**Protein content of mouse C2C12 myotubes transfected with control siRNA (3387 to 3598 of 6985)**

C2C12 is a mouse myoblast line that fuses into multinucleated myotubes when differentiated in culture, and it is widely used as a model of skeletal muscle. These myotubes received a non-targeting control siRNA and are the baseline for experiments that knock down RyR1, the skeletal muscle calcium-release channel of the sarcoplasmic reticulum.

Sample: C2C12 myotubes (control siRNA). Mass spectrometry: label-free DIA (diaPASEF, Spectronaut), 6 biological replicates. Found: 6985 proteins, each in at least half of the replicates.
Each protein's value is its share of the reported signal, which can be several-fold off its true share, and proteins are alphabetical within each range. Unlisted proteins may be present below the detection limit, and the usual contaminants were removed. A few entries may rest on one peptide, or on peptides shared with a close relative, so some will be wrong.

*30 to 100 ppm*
symbol	protein_name
Aamdc	Mth938 domain-containing protein
Abhd4	(Lyso)-N-acylphosphatidylethanolamine lipase
Ahsa2	Activator of 90 kDa heat shock protein ATPase homolog 2
Alg1	Chitobiosyldiphosphodolichol beta-mannosyltransferase
Ampd2	AMP deaminase 2
Angptl2	Angiopoietin-related protein 2
Aqr	RNA helicase aquarius
Arhgap21	Rho GTPase-activating protein 21
Arhgap22	Rho GTPase-activating protein 22
Arhgef17	Rho guanine nucleotide exchange factor 17
Arid2	AT-rich interactive domain-containing protein 2
Arl6ip1	ADP-ribosylation factor-like protein 6-interacting protein 1
Aspscr1	Tether containing UBX domain for GLUT4
Bag1	BAG family molecular chaperone regulator 1
BC017158	cDNA sequence BC017158
Bckdha	2-oxoisovalerate dehydrogenase subunit alpha
Blvra	Biliverdin reductase A
Cactin	Splicing factor Cactin
Capn6	Calpain-6
Cdc40	Pre-mRNA-processing factor 17
Cdc42ep1	Cdc42 effector protein 1
Cdk13	Cyclin-dependent kinase 13
Cdk4	Cyclin-dependent kinase 4
Cdk5	Cyclin-dependent kinase 5
Chchd6	MICOS complex subunit Mic25
Ciao2b	Cytosolic iron-sulfur assembly component 2B
Col18a1	Collagen alpha-1(XVIII) chain
Commd2	COMM domain-containing protein 2
Cstf2t	Cleavage stimulation factor subunit 2 tau variant
Ctdnep1	CTD nuclear envelope phosphatase 1
Cyth1	Cytohesin-1
Dcaf6	DDB1- and CUL4-associated factor 6
Dcaf7	DDB1- and CUL4-associated factor 7
Dda1	DET1- and DDB1-associated protein 1
Dip2c	Dip2c protein
Dis3	Exosome complex exonuclease RRP44
Dlg5	Disks large homolog 5
Dmac1	Distal membrane-arm assembly complex protein 1
Dmd	Dystrophin
Dnaja4	DnaJ homolog subfamily A member 4
Dnajc19	Mitochondrial import inner membrane translocase subunit TIM14
Dnajc5	DnaJ homolog subfamily C member 5
Dpp3	Dipeptidyl peptidase 3
Dyrk1a	Dual specificity tyrosine-phosphorylation-regulated kinase 1A
Echdc2	Enoyl-CoA hydratase domain-containing protein 2, mitochondrial
Eda2r	Tumor necrosis factor receptor superfamily member 27
Eif2ak2	Interferon-induced, double-stranded RNA-activated protein kinase
Eif2b2	Translation initiation factor eIF2B subunit beta
Eipr1	EARP and GARP complex-interacting protein 1
Eogt	EGF domain-specific O-linked N-acetylglucosamine transferase
Exoc5	Exocyst complex component 5
F8a1	40-kDa huntingtin-associated protein
Fam114a2	Protein FAM114A2
Fam3c	Protein FAM3C
Fastkd2	FAST kinase domain-containing protein 2, mitochondrial
Fbxl15	F-box/LRR-repeat protein 15
Fbxw8	F-box/WD repeat-containing protein 8
Fdx1	Adrenodoxin, mitochondrial
Fhip2a	FHF complex subunit HOOK interacting protein 2A
Fmnl3	Formin-like protein 3
Fn3k	Fructosamine-3-kinase
Gan	Gigaxonin
Gatb	Glutamyl-tRNA(Gln) amidotransferase subunit B, mitochondrial
Gcc2	GRIP and coiled-coil domain-containing protein 2
Gdi1	Rab GDP dissociation inhibitor alpha
Gdpd1	Lysophospholipase D GDPD1
Glce	D-glucuronyl C5-epimerase
Gm29609	Predicted gene 29609
Golph3	Golgi phosphoprotein 3
Gtpbp1	GTP-binding protein 1
H1-2	Histone H1.2
Hacd1	Very-long-chain (3R)-3-hydroxyacyl-CoA dehydratase
Herc4	Probable E3 ubiquitin-protein ligase HERC4
Herpud1	Homocysteine-responsive endoplasmic reticulum-resident ubiquitin-like domain member 1 protein
Hexim1	Protein HEXIM1
Hmgcs1	Hydroxymethylglutaryl-CoA synthase, cytoplasmic
Hypk	Huntingtin-interacting protein K
Iffo1	Non-homologous end joining factor IFFO1
Ilkap	Integrin-linked kinase-associated serine/threonine phosphatase 2C
Immp1l	Mitochondrial inner membrane protease subunit 1
Impa1	Inositol monophosphatase 1
Impa2	Inositol monophosphatase 2
Ints5	Integrator complex subunit 5
Iqsec1	IQ motif and SEC7 domain-containing protein 1
Irf2bp2	Interferon regulatory factor 2-binding protein 2
Ist1	IST1 homolog
Jagn1	Protein jagunal homolog 1
Kdelr3	ER lumen protein-retaining receptor 3
Kif1b	Kinesin-like protein KIF1B
Larp7	La-related protein 7
Llph	Protein LLP homolog
Lrch3	DISP complex protein LRCH3
Luzp1	Leucine zipper protein 1
Mad1l1	Mitotic spindle assembly checkpoint protein MAD1
Man1c1	alpha-1,2-Mannosidase
Man2a2	Alpha-mannosidase 2x
Map2k4	Dual specificity mitogen-activated protein kinase kinase 4
Mapt	Microtubule-associated protein tau
Mgat2	Alpha-1,6-mannosyl-glycoprotein 2-beta-N-acetylglucosaminyltransferase
Mllt11	Protein AF1q
Mms19	MMS19 nucleotide excision repair protein homolog
Mpi	Mannose-6-phosphate isomerase
Mrpl2	Large ribosomal subunit protein uL2m
Mrpl30	Large ribosomal subunit protein uL30m
Mrpl33	Large ribosomal subunit protein bL33m
Msmo1	Methylsterol monooxygenase 1
mt-Co3	Cytochrome c oxidase subunit 3
Mterf2	Transcription termination factor 2, mitochondrial
Mterf4	Transcription termination factor 4, mitochondrial
Mtmr1	Phosphatidylinositol-3-phosphate phosphatase MTMR1
Myoz2	Myozenin-2
Nck1	SH2/SH3 adapter protein Nck1
Nck2	Cytoplasmic protein NCK2
Necap1	Adaptin ear-binding coat-associated protein 1
Nelfcd	Negative elongation factor D
Nhej1	Non-homologous end-joining factor 1
Nme3	Nucleoside diphosphate kinase 3
Nol3	Nucleolar protein 3
Npm3	Nucleoplasmin-3
Nrp2	Neuropilin-2
Nsd3	Histone-lysine N-methyltransferase NSD3
Nup43	Nucleoporin Nup43
Pard3	Partitioning defective 3 homolog
Peak1	Inactive tyrosine-protein kinase PEAK1
Pex16	Peroxisomal membrane protein PEX16
Pgghg	Protein-glucosylgalactosylhydroxylysine glucosidase
Pih1d1	PIH1 domain-containing protein 1
Plcd3	1-phosphatidylinositol 4,5-bisphosphate phosphodiesterase delta-3
Plin2	Perilipin-2
Plxna2	Plexin-A2
Pml	Protein PML
Pnpla7	Patatin-like phospholipase domain-containing protein 7
Pogz	Pogo transposable element with ZNF domain
Polr2b	DNA-directed RNA polymerase II subunit RPB2
Ppil4	Peptidyl-prolyl cis-trans isomerase-like 4
Ppp1r12c	Protein phosphatase 1 regulatory subunit 12C
Ppp1r9b	Neurabin-2
Ppp2cb	Serine/threonine-protein phosphatase 2A catalytic subunit beta isoform
Prkag1	5'-AMP-activated protein kinase subunit gamma-1
Prp4k	Serine/threonine-protein kinase PRP4 homolog
Ptpn12	Tyrosine-protein phosphatase non-receptor type 12
Pvalb	Parvalbumin alpha
Pxn	Paxillin
Qdpr	Dihydropteridine reductase
Rap2b	Ras-related protein Rap-2b
Rasa1	RAS p21 protein activator 1
Rbbp5	Retinoblastoma-binding protein 5
Rbfa	Putative ribosome-binding factor A, mitochondrial
Rbm19	Probable RNA-binding protein 19
Rdh13	Retinol dehydrogenase 13
Relch	RAB11-binding protein RELCH
Ric8a	Chaperone Ric-8A
Rnf20	E3 ubiquitin-protein ligase BRE1A
Rnpep	Aminopeptidase B
RO60	RNA-binding protein Ro60
Rprd2	Regulation of nuclear pre-mRNA domain-containing protein 2
RtcA	RNA 3'-terminal phosphate cyclase
Scaf11	SR-related CTD-associated factor 11
Sec11c	Signal peptidase complex catalytic subunit SEC11C
Senp3	Sentrin-specific protease 3
Sfxn1	Sideroflexin-1
Sh3bp4	SH3 domain-binding protein 4
Sh3kbp1	SH3 domain-containing kinase-binding protein 1
Shoc2	Leucine-rich repeat protein SHOC-2
Slc25a51	Mitochondrial nicotinamide adenine dinucleotide transporter SLC25A51
Slc35e1	Solute carrier family 35 member E1
Slc41a3	Solute carrier family 41 member 3
Smap2	Stromal membrane-associated protein 2
Smim26	Gene model 561, (NCBI)
Smndc1	Survival of motor neuron-related-splicing factor 30
Smtn	Smoothelin
Sqle	Squalene monooxygenase
Sri	Sorcin
Stat6	Signal transducer and transcription activator 6
Stk24	Serine/threonine-protein kinase 24
Syngr1	Synaptogyrin-1
Synpo	Synaptopodin
Sypl	Synaptophysin-like protein
Tdrkh	Tudor and KH domain-containing protein
Them4	Acyl-coenzyme A thioesterase THEM4
Thoc5	THO complex subunit 5 homolog
Timm10b	Mitochondrial import inner membrane translocase subunit Tim10 B
Tmem129	E3 ubiquitin-protein ligase TM129
Tmem186	Transmembrane protein 186
Tmem201	Transmembrane protein 201
Trim3	Tripartite motif-containing protein 3
Trit1	tRNA dimethylallyltransferase
Trrap	Transformation/transcription domain-associated protein
Tsnax	Translin-associated protein X
Ttc13	Tetratricopeptide repeat domain 13
Txlna	Alpha-taxilin
Txndc15	Thioredoxin domain-containing protein 15
Uba6	Ubiquitin-like modifier-activating enzyme 6
Ube2j1	Ubiquitin-conjugating enzyme E2 J1
Ubn1	Ubinuclein-1
Ubqln2	Ubiquilin-2
Ubr2	E3 ubiquitin-protein ligase UBR2
Upf3b	UPF3 regulator of nonsense transcripts homolog B (yeast)
Use1	Vesicle transport protein USE1
Utp15	U3 small nucleolar RNA-associated protein 15 homolog
Utp3	Something about silencing protein 10
Vps35l	VPS35 endosomal protein-sorting factor-like
Vps39	Vam6/Vps39-like protein
Vti1a	Vesicle transport through interaction with t-SNAREs homolog 1A
Washc4	WASH complex subunit 4
Wbp2	WW domain-binding protein 2
Wdfy1	WD repeat and FYVE domain-containing protein 1
Wdr11	WD repeat-containing protein 11
Wdr33	pre-mRNA 3' end processing protein WDR33
Wdr36	WD repeat domain 36
Zdhhc17	Palmitoyltransferase ZDHHC17
Znf568	Zinc finger protein 568